# ATP5PB (ATP synthase peripheral stalk-membrane subunit b), Canis lupus [E2QW06]

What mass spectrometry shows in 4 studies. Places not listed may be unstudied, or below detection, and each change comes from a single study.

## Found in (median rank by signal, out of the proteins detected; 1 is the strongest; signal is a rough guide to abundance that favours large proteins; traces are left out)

• SI-6 cells (Canis lupus familiaris with Influenza A virus): #300 of 1300 (1 study)
• MDCK cells (Canis lupus familiaris with Influenza A virus): #300 of 1300 (1 study)
• mammary tumor: #400 of 2000 (1 study)

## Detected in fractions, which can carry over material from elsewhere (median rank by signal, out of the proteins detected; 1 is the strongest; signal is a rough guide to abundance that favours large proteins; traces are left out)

• cecum, mucus: #190 of 2700 (1 study)
• distal colon, mucus: #230 of 3600 (1 study)
• duodenum, mucus: #380 of 3300 (1 study)
• proximal colon, mucus: #410 of 3200 (1 study)
• jejunum, mucus: #450 of 3500 (1 study)
• ileum, mucus: #630 of 3100 (1 study)

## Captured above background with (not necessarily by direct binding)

• claudin 12 pull-down vs GFP alone [anti-GFP pull-downs from MDCK-C7 cells expressing tagged human claudins or GFP]: 2.4x (n=4)